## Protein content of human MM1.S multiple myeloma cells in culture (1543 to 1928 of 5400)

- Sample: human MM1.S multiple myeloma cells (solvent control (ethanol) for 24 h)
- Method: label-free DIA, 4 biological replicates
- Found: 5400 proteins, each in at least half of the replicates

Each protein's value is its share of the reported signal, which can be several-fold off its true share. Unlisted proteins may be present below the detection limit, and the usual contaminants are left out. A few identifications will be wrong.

| rank | gene name | protein | share (ppm) |
| --- | --- | --- | --- |
| 1543 | CCDC124 | Coiled-coil domain-containing protein 124 | 63 |
| 1544 | PRDM1 | PR domain zinc finger protein 1 | 63 |
| 1545 | BCKDHA | 2-oxoisovalerate dehydrogenase subunit alpha, mitochondrial | 63 |
| 1546 | SSR3 | Translocon-associated protein subunit gamma | 63 |
| 1547 | SPC24 | Kinetochore protein Spc24 | 63 |
| 1548 | CIAPIN1 | Anamorsin | 63 |
| 1549 | GTF2I | General transcription factor II-I | 63 |
| 1550 | SNX1 | Sorting nexin-1 | 63 |
| 1551 | GLB1 | Beta-galactosidase | 63 |
| 1552 | NDUFA9 | NADH dehydrogenase [ubiquinone] 1 alpha subcomplex subunit 9, mitochondrial | 63 |
| 1553 | POLD2 | DNA polymerase delta subunit 2 | 63 |
| 1554 | SMARCC1 | SWI/SNF complex subunit SMARCC1 | 63 |
| 1555 | RAB1A/RAB1B | Ras-related protein Rab-1A | 63 |
| 1556 | PSMB7 | Proteasome subunit beta type-7 | 63 |
| 1557 | SRBD1 | S1 RNA-binding domain-containing protein 1 | 63 |
| 1558 | STAMBP | STAM-binding protein | 62 |
| 1559 | VPS39 | Vam6/Vps39-like protein | 62 |
| 1560 | TXNRD1 | Thioredoxin reductase 1, cytoplasmic | 62 |
| 1561 | DHX30 | ATP-dependent RNA helicase DHX30 | 62 |
| 1562 | TMX1 | Thioredoxin-related transmembrane protein 1 | 62 |
| 1563 | TRAF3IP3 | TRAF3-interacting JNK-activating modulator | 62 |
| 1564 | PRPS2 | Ribose-phosphate pyrophosphokinase 2 | 62 |
| 1565 | ATP6V1F | V-type proton ATPase subunit F | 62 |
| 1566 | UBE2K | Ubiquitin-conjugating enzyme E2 K | 62 |
| 1567 | NUP107 | Nuclear pore complex protein Nup107 | 62 |
| 1568 | DDX27 | Probable ATP-dependent RNA helicase DDX27 | 62 |
| 1569 | NDUFB8 | NADH dehydrogenase [ubiquinone] 1 beta subcomplex subunit 8, mitochondrial | 62 |
| 1570 | EBNA1BP2 | Probable rRNA-processing protein EBP2 | 62 |
| 1571 | EMG1 | Ribosomal RNA small subunit methyltransferase NEP1 | 62 |
| 1572 | ELAC2 | Zinc phosphodiesterase ELAC protein 2 | 61 |
| 1573 | VASP | Vasodilator-stimulated phosphoprotein | 61 |
| 1574 | TOMM34 | Mitochondrial import receptor subunit TOM34 | 61 |
| 1575 | QTRT1 | Queuine tRNA-ribosyltransferase catalytic subunit 1 | 61 |
| 1576 | CNBP | CCHC-type zinc finger nucleic acid binding protein | 61 |
| 1577 | PALLD | Palladin | 61 |
| 1578 | MRPS18A | Large ribosomal subunit protein mL66 | 61 |
| 1579 | MRTO4 | mRNA turnover protein 4 homolog | 61 |
| 1580 | PDXP | Chronophin | 61 |
| 1581 | COX5A | Cytochrome c oxidase subunit 5A, mitochondrial | 61 |
| 1582 | NECTIN1 | Nectin-1 | 61 |
| 1583 | ILF2 | Interleukin enhancer-binding factor 2 | 61 |
| 1584 | PYCR1 | Pyrroline-5-carboxylate reductase 1, mitochondrial | 61 |
| 1585 | SRP72 | Signal recognition particle subunit SRP72 | 61 |
| 1586 | CUL2 | Cullin-2 | 61 |
| 1587 | RANBP3 | Ran-binding protein 3 | 61 |
| 1588 | MRPL38 | Large ribosomal subunit protein mL38 | 61 |
| 1589 | MYO1D | Unconventional myosin-Id | 61 |
| 1590 | TNPO2/TNPO1 | Transportin-2 | 61 |
| 1591 | SLC25A1 | Tricarboxylate transport protein, mitochondrial | 61 |
| 1592 | POLR2A | DNA-directed RNA polymerase II subunit RPB1 | 61 |
| 1593 | MRPS31 | Small ribosomal subunit protein mS31 | 61 |
| 1594 | BORCS5 | BLOC-1-related complex subunit 5 | 61 |
| 1595 | STAG1 | Cohesin subunit SA-1 | 61 |
| 1596 | SULT1A1 | Sulfotransferase 1A1 | 60 |
| 1597 | SAR1A | Small COPII coat GTPase SAR1A | 60 |
| 1598 | COPS5 | COP9 signalosome complex subunit 5 | 60 |
| 1599 | FAM162A | Protein FAM162A | 60 |
| 1600 | NDUFA8 | NADH dehydrogenase [ubiquinone] 1 alpha subcomplex subunit 8 | 60 |
| 1601 | WDR18 | WD repeat-containing protein 18 | 60 |
| 1602 | HEBP1 | Heme-binding protein 1 | 60 |
| 1603 | SF3A1 | Splicing factor 3A subunit 1 | 60 |
| 1604 | POLR2E | DNA-directed RNA polymerases I, II, and III subunit RPABC1 | 60 |
| 1605 | GUK1 | Guanylate kinase | 60 |
| 1606 | HAX1 | HCLS1-associated protein X-1 | 60 |
| 1607 | MAPK1 | Mitogen-activated protein kinase 1 | 60 |
| 1608 | LAMTOR3 | Ragulator complex protein LAMTOR3 | 60 |
| 1609 | TXLNA | Alpha-taxilin | 60 |
| 1610 | DPY30 | Protein dpy-30 homolog | 60 |
| 1611 | FAM3C | Protein FAM3C | 60 |
| 1612 | DDX18 | ATP-dependent RNA helicase DDX18 | 60 |
| 1613 | C11orf68 | UPF0696 protein C11orf68 | 60 |
| 1614 | VPS37B | Vacuolar protein sorting-associated protein 37B | 60 |
| 1615 | AMDHD2 | N-acetylglucosamine-6-phosphate deacetylase | 60 |
| 1616 | ALDH1L2 | Mitochondrial 10-formyltetrahydrofolate dehydrogenase | 60 |
| 1617 | PSMB8 | Proteasome subunit beta type-8 | 60 |
| 1618 | MRPL44 | Large ribosomal subunit protein mL44 | 60 |
| 1619 | OTUB1 | Ubiquitin thioesterase OTUB1 | 60 |
| 1620 | BCAS2 | Pre-mRNA-splicing factor SPF27 | 60 |
| 1621 | PBRM1 | Protein polybromo-1 | 60 |
| 1622 | PSMB4 | Proteasome subunit beta type-4 | 59 |
| 1623 | NUFIP2 | FMR1-interacting protein NUFIP2 | 59 |
| 1624 | MRPL54 | Large ribosomal subunit protein mL54 | 59 |
| 1625 | VAC14 | Protein VAC14 homolog | 59 |
| 1626 | ARID1A | AT-rich interactive domain-containing protein 1A | 59 |
| 1627 | KPNA3 | Importin subunit alpha-4 | 59 |
| 1628 | FDXR | NADPH:adrenodoxin oxidoreductase, mitochondrial | 59 |
| 1629 | RAB27A | Ras-related protein Rab-27A | 59 |
| 1630 | HSPA14 | Heat shock 70 kDa protein 14 | 59 |
| 1631 | EPDR1 | Mammalian ependymin-related protein 1 | 59 |
| 1632 | MYH10 | Myosin-10 | 59 |
| 1633 | LZTFL1 | Leucine zipper transcription factor-like protein 1 | 59 |
| 1634 | RBM8A | RNA-binding protein 8A | 59 |
| 1635 | LARP1 | La-related protein 1 | 59 |
| 1636 | IRGQ | Immunity-related GTPase family Q protein | 59 |
| 1637 | OSTF1 | Osteoclast-stimulating factor 1 | 59 |
| 1638 | HACD3 | Very-long-chain (3R)-3-hydroxyacyl-CoA dehydratase 3 | 59 |
| 1639 | MRPL2 | Large ribosomal subunit protein uL2m | 58 |
| 1640 | GUSB | Beta-glucuronidase | 58 |
| 1641 | STK10 | Serine/threonine-protein kinase 10 | 58 |
| 1642 | GRHPR | Glyoxylate reductase/hydroxypyruvate reductase | 58 |
| 1643 | UBL4A | Ubiquitin-like protein 4A | 58 |
| 1644 | NCBP1 | Nuclear cap-binding protein subunit 1 | 58 |
| 1645 | CYC1 | Cytochrome c1, heme protein, mitochondrial | 58 |
| 1646 | ADRM1 | Proteasomal ubiquitin receptor ADRM1 | 58 |
| 1647 | DHFR | Dihydrofolate reductase | 58 |
| 1648 | GALM | Galactose mutarotase | 58 |
| 1649 | U2SURP | U2 snRNP-associated SURP motif-containing protein | 58 |
| 1650 | AP3B1 | AP-3 complex subunit beta-1 | 58 |
| 1651 | ZPR1 | Zinc finger protein ZPR1 | 58 |
| 1652 | FKBP3 | Peptidyl-prolyl cis-trans isomerase FKBP3 | 58 |
| 1653 | DNAJB4 | DnaJ homolog subfamily B member 4 | 58 |
| 1654 | RGS14 | Regulator of G-protein signaling 14 | 58 |
| 1655 | LIMD1 | LIM domain-containing protein 1 | 58 |
| 1656 | CCS | Copper chaperone for superoxide dismutase | 57 |
| 1657 | MICOS13 | MICOS complex subunit MIC13 | 57 |
| 1658 | USP39 | Ubiquitin carboxyl-terminal hydrolase 39 | 57 |
| 1659 | ECH1 | Delta(3,5)-Delta(2,4)-dienoyl-CoA isomerase, mitochondrial | 57 |
| 1660 | IRAG2 | Inositol 1,4,5-triphosphate receptor associated 2 | 57 |
| 1661 | SBDS | Ribosome maturation protein SBDS | 57 |
| 1662 | PTBP3 | Polypyrimidine tract-binding protein 3 | 57 |
| 1663 | XRCC1 | DNA repair protein XRCC1 | 57 |
| 1664 | RNASEH2C | Ribonuclease H2 subunit C | 57 |
| 1665 | NMT1 | Glycylpeptide N-tetradecanoyltransferase 1 | 57 |
| 1666 | MPHOSPH10 | U3 small nucleolar ribonucleoprotein protein MPP10 | 57 |
| 1667 | ZC3HAV1 | Zinc finger CCCH-type antiviral protein 1 | 57 |
| 1668 | MRPL47 | Large ribosomal subunit protein uL29m | 57 |
| 1669 | PRMT5 | Protein arginine N-methyltransferase 5 | 57 |
| 1670 | SCAMP2 | Secretory carrier-associated membrane protein 2 | 57 |
| 1671 | RFC5 | Replication factor C subunit 5 | 57 |
| 1672 | MICAL1 | [F-actin]-monooxygenase MICAL1 | 57 |
| 1673 | MRPL28 | Large ribosomal subunit protein bL28m | 56 |
| 1674 | STK38L | Serine/threonine-protein kinase 38-like | 56 |
| 1675 | WBP11 | WW domain-binding protein 11 | 56 |
| 1676 | CYB5A | Cytochrome b5 | 56 |
| 1677 | HSD17B8 | (3R)-3-hydroxyacyl-CoA dehydrogenase | 56 |
| 1678 | MRPL39 | Large ribosomal subunit protein mL39 | 56 |
| 1679 | STXBP2 | Syntaxin-binding protein 2 | 56 |
| 1680 | RRP15 | RRP15-like protein | 56 |
| 1681 | LYPLA2 | Acyl-protein thioesterase 2 | 56 |
| 1682 | NIT1 | Deaminated glutathione amidase | 56 |
| 1683 | RPS27L | Ribosomal protein eS27-like | 56 |
| 1684 | RDH13 | Retinol dehydrogenase 13 | 56 |
| 1685 | ADPRS | ADP-ribosylhydrolase ARH3 | 56 |
| 1686 | TSG101 | Tumor susceptibility gene 101 protein | 56 |
| 1687 | GOLPH3 | Golgi phosphoprotein 3 | 56 |
| 1688 | CELF1 | CUGBP Elav-like family member 1 | 56 |
| 1689 | CHRAC1 | Chromatin accessibility complex protein 1 | 56 |
| 1690 | OGT | UDP-N-acetylglucosamine--peptide N-acetylglucosaminyltransferase 110 kDa subunit | 56 |
| 1691 | TUBGCP6 | Gamma-tubulin complex component 6 | 56 |
| 1692 | NSA2 | Ribosome biogenesis protein NSA2 homolog | 56 |
| 1693 | IPO7 | Importin-7 | 56 |
| 1694 | SCYL2 | SCY1-like protein 2 | 56 |
| 1695 | PMPCA | Mitochondrial-processing peptidase subunit alpha | 55 |
| 1696 | RCN1 | Reticulocalbin-1 | 55 |
| 1697 | RPL7L1 | Ribosomal protein uL30-like | 55 |
| 1698 | COMMD2 | COMM domain-containing protein 2 | 55 |
| 1699 | PPP1R2 | Protein phosphatase inhibitor 2 | 55 |
| 1700 | SCFD1 | Sec1 family domain-containing protein 1 | 55 |
| 1701 | CASP8 | Caspase-8 | 55 |
| 1702 | SARS2 | Serine--tRNA ligase, mitochondrial | 55 |
| 1703 | ATP6V1G1 | V-type proton ATPase subunit G 1 | 55 |
| 1704 | DOCK2 | Dedicator of cytokinesis protein 2 | 55 |
| 1705 | HDHD5 | Haloacid dehalogenase-like hydrolase domain-containing 5 | 55 |
| 1706 | CIAO2B | Cytosolic iron-sulfur assembly component 2B | 55 |
| 1707 | BICD2 | Protein bicaudal D homolog 2 | 55 |
| 1708 | CCNA2 | Cyclin-A2 | 55 |
| 1709 | UBXN4 | UBX domain-containing protein 4 | 55 |
| 1710 | RELA | Transcription factor p65 | 55 |
| 1711 | BAZ1B | Tyrosine-protein kinase BAZ1B | 55 |
| 1712 | NOL9 | Polynucleotide 5'-hydroxyl-kinase NOL9 | 55 |
| 1713 | NIPSNAP1 | Protein NipSnap homolog 1 | 55 |
| 1714 | PPP6C | Serine/threonine-protein phosphatase 6 catalytic subunit | 55 |
| 1715 | PRRC1 | Protein PRRC1 | 55 |
| 1716 | TNFRSF17 | Tumor necrosis factor receptor superfamily member 17 | 55 |
| 1717 | GMDS | GDP-mannose 4,6 dehydratase | 55 |
| 1718 | NUCB2 | Nucleobindin-2 | 55 |
| 1719 | TARS2 | Threonine--tRNA ligase, mitochondrial | 55 |
| 1720 | NUP54 | Nucleoporin p54 | 55 |
| 1721 | SF3B5 | Splicing factor 3B subunit 5 | 55 |
| 1722 | APIP | Methylthioribulose-1-phosphate dehydratase | 55 |
| 1723 | AK6 | Adenylate kinase isoenzyme 6 | 55 |
| 1724 | OXSM | 3-oxoacyl-[acyl-carrier-protein] synthase, mitochondrial | 55 |
| 1725 | APPL1 | DCC-interacting protein 13-alpha | 55 |
| 1726 | UBAP2 | Ubiquitin-associated protein 2 | 55 |
| 1727 | STAT6 | Signal transducer and activator of transcription 6 | 55 |
| 1728 | LSM14A | Protein LSM14 homolog A | 55 |
| 1729 | NOL7 | U3 small nucleolar RNA-associated protein NOL7 | 55 |
| 1730 | CARHSP1 | Calcium-regulated heat-stable protein 1 | 55 |
| 1731 | ARHGAP6 | Rho GTPase-activating protein 6 | 54 |
| 1732 | TNPO1 | Transportin-1 | 54 |
| 1733 | PYGB | Glycogen phosphorylase, brain form | 54 |
| 1734 | MAGT1 | Dolichyl-diphosphooligosaccharide--protein glycosyltransferase subunit MAGT1 | 54 |
| 1735 | UQCRH | Cytochrome b-c1 complex subunit 6, mitochondrial | 54 |
| 1736 | NDUFS2 | NADH dehydrogenase [ubiquinone] iron-sulfur protein 2, mitochondrial | 54 |
| 1737 | RABL3 | Rab-like protein 3 | 54 |
| 1738 | PLGRKT | Plasminogen receptor (KT) | 54 |
| 1739 | CD59 | CD59 glycoprotein | 54 |
| 1740 | RTCA | RNA 3'-terminal phosphate cyclase | 54 |
| 1741 | PSMB3 | Proteasome subunit beta type-3 | 54 |
| 1742 | SCO2 | Protein SCO2 homolog, mitochondrial | 54 |
| 1743 | CDKN2AIP | CDKN2A-interacting protein | 54 |
| 1744 | PRPSAP1 | Phosphoribosyl pyrophosphate synthase-associated protein 1 | 54 |
| 1745 | MMTAG2 | Multiple myeloma tumor-associated protein 2 | 54 |
| 1746 | ARGLU1 | Arginine and glutamate-rich protein 1 | 54 |
| 1747 | ZRANB2 | Zinc finger Ran-binding domain-containing protein 2 | 54 |
| 1748 | NOP14 | Nucleolar protein 14 | 54 |
| 1749 | POLR2F | DNA-directed RNA polymerases I, II, and III subunit RPABC2 | 54 |
| 1750 | TST | Thiosulfate sulfurtransferase | 54 |
| 1751 | SAMM50 | Sorting and assembly machinery component 50 homolog | 54 |
| 1752 | GRIPAP1 | GRIP1-associated protein 1 | 54 |
| 1753 | SURF1 | Surfeit locus protein 1 | 54 |
| 1754 | HSDL2 | Hydroxysteroid dehydrogenase-like protein 2 | 53 |
| 1755 | TBL1XR1 | F-box-like/WD repeat-containing protein TBL1XR1 | 53 |
| 1756 | LRRFIP1 | Leucine-rich repeat flightless-interacting protein 1 | 53 |
| 1757 | MRPL15 | Large ribosomal subunit protein uL15m | 53 |
| 1758 | CLINT1 | Clathrin interactor 1 | 53 |
| 1759 | MRPL4 | Large ribosomal subunit protein uL4m | 53 |
| 1760 | EMD | Emerin | 53 |
| 1761 | EIF1 | Eukaryotic translation initiation factor 1 | 53 |
| 1762 | DNAJC11 | DnaJ homolog subfamily C member 11 | 53 |
| 1763 | ARFGAP2 | ADP-ribosylation factor GTPase-activating protein 2 | 53 |
| 1764 | TOP2B | DNA topoisomerase 2-beta | 53 |
| 1765 | SLC4A1AP | Kanadaptin | 53 |
| 1766 | NUCB1 | Nucleobindin-1 | 53 |
| 1767 | EVI2B | Protein EVI2B | 53 |
| 1768 | CIB1 | Calcium and integrin-binding protein 1 | 53 |
| 1769 | SRPK2 | SRSF protein kinase 2 | 53 |
| 1770 | SBF1 | Myotubularin-related protein 5 | 53 |
| 1771 | DYNC1LI1 | Cytoplasmic dynein 1 light intermediate chain 1 | 53 |
| 1772 | RNPEP | Aminopeptidase B | 53 |
| 1773 | RAB24 | Ras-related protein Rab-24 | 53 |
| 1774 | COASY | Bifunctional coenzyme A synthase | 53 |
| 1775 | XPNPEP1 | Xaa-Pro aminopeptidase 1 | 53 |
| 1776 | NDUFB1 | NADH dehydrogenase [ubiquinone] 1 beta subcomplex subunit 1 | 52 |
| 1777 | NSL1 | Kinetochore-associated protein NSL1 homolog | 52 |
| 1778 | HPCAL1 | Hippocalcin-like protein 1 | 52 |
| 1779 | MARCKS | Myristoylated alanine-rich C-kinase substrate | 52 |
| 1780 | SCARB2 | Lysosome membrane protein 2 | 52 |
| 1781 | RFC3 | Replication factor C subunit 3 | 52 |
| 1782 | FLOT2 | Flotillin-2 | 52 |
| 1783 | TXNDC9 | Thioredoxin domain-containing protein 9 | 52 |
| 1784 | HMGA1 | High mobility group protein HMG-I/HMG-Y | 52 |
| 1785 | ANXA4 | Annexin A4 | 52 |
| 1786 | DEF6 | Differentially expressed in FDCP 6 homolog | 52 |
| 1787 | CPT2 | Carnitine O-palmitoyltransferase 2, mitochondrial | 52 |
| 1788 | MRPS35 | Small ribosomal subunit protein mS35 | 52 |
| 1789 | ARHGAP1 | Rho GTPase-activating protein 1 | 52 |
| 1790 | COA6 | Cytochrome c oxidase assembly factor 6 homolog | 52 |
| 1791 | CASP10 | Caspase-10 | 52 |
| 1792 | SMARCD2 | SWI/SNF-related matrix-associated actin-dependent regulator of chromatin subfamily D member 2 | 52 |
| 1793 | NDUFS1 | NADH-ubiquinone oxidoreductase 75 kDa subunit, mitochondrial | 52 |
| 1794 | NFKB2 | Nuclear factor NF-kappa-B p100 subunit | 52 |
| 1795 | NAPA | Alpha-soluble NSF attachment protein | 52 |
| 1796 | UNG | Uracil-DNA glycosylase | 52 |
| 1797 | GRSF1 | G-rich sequence factor 1 | 52 |
| 1798 | PPAN | Suppressor of SWI4 1 homolog | 52 |
| 1799 | LEMD3 | Inner nuclear membrane protein Man1 | 51 |
| 1800 | GCA | Grancalcin | 51 |
| 1801 | MBD2 | Methyl-CpG-binding domain protein 2 | 51 |
| 1802 | SUPV3L1 | ATP-dependent RNA helicase SUPV3L1, mitochondrial | 51 |
| 1803 | PIK3C3 | Phosphatidylinositol 3-kinase catalytic subunit type 3 | 51 |
| 1804 | HEATR1 | HEAT repeat-containing protein 1 | 51 |
| 1805 | ACO1 | Cytoplasmic aconitate hydratase | 51 |
| 1806 | TMEM30A | Cell cycle control protein 50A | 51 |
| 1807 | GEMIN5 | Gem-associated protein 5 | 51 |
| 1808 | FUBP3 | Far upstream element-binding protein 3 | 51 |
| 1809 | LNPK | Endoplasmic reticulum junction formation protein lunapark | 51 |
| 1810 | PYCR3 | Pyrroline-5-carboxylate reductase 3 | 51 |
| 1811 | WDR12 | Ribosome biogenesis protein WDR12 | 51 |
| 1812 | FTH1 | Ferritin heavy chain | 51 |
| 1813 | HMBS | Porphobilinogen deaminase | 51 |
| 1814 | PDK3 | [Pyruvate dehydrogenase (acetyl-transferring)] kinase isozyme 3, mitochondrial | 51 |
| 1815 | DNAJA2 | DnaJ homolog subfamily A member 2 | 51 |
| 1816 | IVD | Isovaleryl-CoA dehydrogenase, mitochondrial | 51 |
| 1817 | RDX | Radixin | 51 |
| 1818 | CSNK2B | Casein kinase II subunit beta | 51 |
| 1819 | PSIP1 | PC4 and SFRS1-interacting protein | 51 |
| 1820 | HAGH | Hydroxyacylglutathione hydrolase, mitochondrial | 51 |
| 1821 | AP3S1 | AP-3 complex subunit sigma-1 | 51 |
| 1822 | SLX9 | Ribosome biogenesis protein SLX9 homolog | 51 |
| 1823 | NFKB1 | Nuclear factor NF-kappa-B p105 subunit | 51 |
| 1824 | RBM12B | RNA-binding protein 12B | 51 |
| 1825 | UACA | Uveal autoantigen with coiled-coil domains and ankyrin repeats | 51 |
| 1826 | STAU1 | Double-stranded RNA-binding protein Staufen homolog 1 | 51 |
| 1827 | PTPN1 | Tyrosine-protein phosphatase non-receptor type 1 | 50 |
| 1828 | PSMG2 | Proteasome assembly chaperone 2 | 50 |
| 1829 | GNAI1 | Guanine nucleotide-binding protein G(i) subunit alpha-1 | 50 |
| 1830 | ATL3 | Atlastin-3 | 50 |
| 1831 | CCDC43 | Coiled-coil domain-containing protein 43 | 50 |
| 1832 | PYM1 | Partner of Y14 and mago | 50 |
| 1833 | NHLRC2 | NHL repeat-containing protein 2 | 50 |
| 1834 | KARS1 | Lysine--tRNA ligase | 50 |
| 1835 | IK | Protein Red | 50 |
| 1836 | OXSR1 | Serine/threonine-protein kinase OSR1 | 50 |
| 1837 | RSL24D1 | Probable ribosome biogenesis protein RLP24 | 50 |
| 1838 | POLR1D | DNA-directed RNA polymerases I and III subunit RPAC2 | 50 |
| 1839 | PON2 | Serum paraoxonase/arylesterase 2 | 50 |
| 1840 | STIM1 | Stromal interaction molecule 1 | 50 |
| 1841 | EARS2 | Nondiscriminating glutamyl-tRNA synthetase EARS2, mitochondrial | 50 |
| 1842 | AARS2 | Alanine--tRNA ligase, mitochondrial | 50 |
| 1843 | SMARCA2 | SWI/SNF-related matrix-associated actin-dependent regulator of chromatin subfamily A member 2 | 50 |
| 1844 | AAK1 | AP2-associated protein kinase 1 | 50 |
| 1845 | COPS2 | COP9 signalosome complex subunit 2 | 50 |
| 1846 | HLA-C | HLA class I histocompatibility antigen, C alpha chain | 50 |
| 1847 | AGTRAP | Type-1 angiotensin II receptor-associated protein | 50 |
| 1848 | NELFE | Negative elongation factor E | 50 |
| 1849 | NOB1 | RNA-binding protein NOB1 | 50 |
| 1850 | DCUN1D1 | DCN1-like protein 1 | 50 |
| 1851 | IKZF3 | Zinc finger protein Aiolos | 50 |
| 1852 | CNOT3 | CCR4-NOT transcription complex subunit 3 | 50 |
| 1853 | NENF | Neudesin | 50 |
| 1854 | PCYT2 | Ethanolamine-phosphate cytidylyltransferase | 50 |
| 1855 | NOC2L | Nucleolar complex protein 2 homolog | 49 |
| 1856 | WDR36 | WD repeat-containing protein 36 | 49 |
| 1857 | GIGYF2 | GRB10-interacting GYF protein 2 | 49 |
| 1858 | AHCTF1 | Protein ELYS | 49 |
| 1859 | PBK | Lymphokine-activated killer T-cell-originated protein kinase | 49 |
| 1860 | NUP62 | Nuclear pore glycoprotein p62 | 49 |
| 1861 | BCR | Breakpoint cluster region protein | 49 |
| 1862 | COMMD9 | COMM domain-containing protein 9 | 49 |
| 1863 | PAF1 | RNA polymerase II-associated factor 1 homolog | 49 |
| 1864 | LRRC40 | Leucine-rich repeat-containing protein 40 | 49 |
| 1865 | PSPH | Phosphoserine phosphatase | 49 |
| 1866 | GNL1 | Guanine nucleotide-binding protein-like 1 | 49 |
| 1867 | MAPK3 | Mitogen-activated protein kinase 3 | 49 |
| 1868 | DCTN3 | Dynactin subunit 3 | 49 |
| 1869 | RUFY1 | RUN and FYVE domain-containing protein 1 | 49 |
| 1870 | PPIG | Peptidyl-prolyl cis-trans isomerase G | 49 |
| 1871 | MTX1 | Metaxin-1 | 49 |
| 1872 | IWS1 | Protein IWS1 homolog | 49 |
| 1873 | CCM2 | Cerebral cavernous malformations 2 protein | 49 |
| 1874 | SF3B4 | Splicing factor 3B subunit 4 | 49 |
| 1875 | PUM3 | Pumilio homolog 3 | 49 |
| 1876 | OPA1 | Dynamin-like GTPase OPA1, mitochondrial | 49 |
| 1877 | DRG2 | Developmentally-regulated GTP-binding protein 2 | 49 |
| 1878 | AP3D1 | AP-3 complex subunit delta-1 | 49 |
| 1879 | TYMS | Thymidylate synthase | 49 |
| 1880 | SRSF2 | Serine/arginine-rich splicing factor 2 | 49 |
| 1881 | DNAJC2 | DnaJ homolog subfamily C member 2 | 49 |
| 1882 | SMARCC2 | SWI/SNF complex subunit SMARCC2 | 48 |
| 1883 | VCL | Vinculin | 48 |
| 1884 | CCL3 | C-C motif chemokine 3 | 48 |
| 1885 | SCRN2 | Secernin-2 | 48 |
| 1886 | GTF3C5 | General transcription factor 3C polypeptide 5 | 48 |
| 1887 | SLC4A2 | Anion exchange protein 2 | 48 |
| 1888 | DERPC | Decreased expression in renal and prostate cancer protein | 48 |
| 1889 | MIX23 | Protein MIX23 | 48 |
| 1890 | TRAPPC3 | Trafficking protein particle complex subunit 3 | 48 |
| 1891 | TFG | Protein TFG | 48 |
| 1892 | HDAC7 | Histone deacetylase 7 | 48 |
| 1893 | PLAA | Phospholipase A-2-activating protein | 48 |
| 1894 | DDX50 | ATP-dependent RNA helicase DDX50 | 48 |
| 1895 | CNPY3 | Protein canopy homolog 3 | 48 |
| 1896 | CUL3 | Cullin-3 | 48 |
| 1897 | PPP2R2A | Serine/threonine-protein phosphatase 2A 55 kDa regulatory subunit B alpha isoform | 48 |
| 1898 | MRPL1 | Large ribosomal subunit protein uL1m | 48 |
| 1899 | PGGT1B | Geranylgeranyl transferase type-1 subunit beta | 48 |
| 1900 | ERLIN2 | Erlin-2 | 48 |
| 1901 | TBCE | Tubulin-specific chaperone E | 48 |
| 1902 | USP8 | Ubiquitin carboxyl-terminal hydrolase 8 | 48 |
| 1903 | ADSL | Adenylosuccinate lyase | 48 |
| 1904 | MRPS34 | Small ribosomal subunit protein mS34 | 48 |
| 1905 | UBE2O | (E3-independent) E2 ubiquitin-conjugating enzyme | 48 |
| 1906 | ARSA | Arylsulfatase A | 48 |
| 1907 | IMP4 | U3 small nucleolar ribonucleoprotein protein IMP4 | 48 |
| 1908 | IMPA1 | Inositol monophosphatase 1 | 48 |
| 1909 | NCOA5 | Nuclear receptor coactivator 5 | 48 |
| 1910 | SMNDC1 | Survival of motor neuron-related-splicing factor 30 | 48 |
| 1911 | LSM12 | Protein LSM12 | 47 |
| 1912 | DERA | Deoxyribose-phosphate aldolase | 47 |
| 1913 | ZNF638 | Zinc finger protein 638 | 47 |
| 1914 | TMX2 | Thioredoxin-related transmembrane protein 2 | 47 |
| 1915 | DAP3 | Small ribosomal subunit protein mS29 | 47 |
| 1916 | BID | BH3-interacting domain death agonist | 47 |
| 1917 | MRPL51 | Large ribosomal subunit protein mL51 | 47 |
| 1918 | SNAPIN | SNARE-associated protein Snapin | 47 |
| 1919 | PPM1B | Protein phosphatase 1B | 47 |
| 1920 | EMC7 | Endoplasmic reticulum membrane protein complex subunit 7 | 47 |
| 1921 | TLE1/TLE3 | Transducin-like enhancer protein 1 | 47 |
| 1922 | G6PD | Glucose-6-phosphate 1-dehydrogenase | 47 |
| 1923 | SLC30A1 | Proton-coupled zinc antiporter SLC30A1 | 47 |
| 1924 | RACGAP1 | Rac GTPase-activating protein 1 | 47 |
| 1925 | TEX264 | Testis-expressed protein 264 | 47 |
| 1926 | ISOC2 | Isochorismatase domain-containing protein 2 | 47 |
| 1927 | PDCD6 | Programmed cell death protein 6 | 47 |
| 1928 | UHRF1 | E3 ubiquitin-protein ligase UHRF1 | 47 |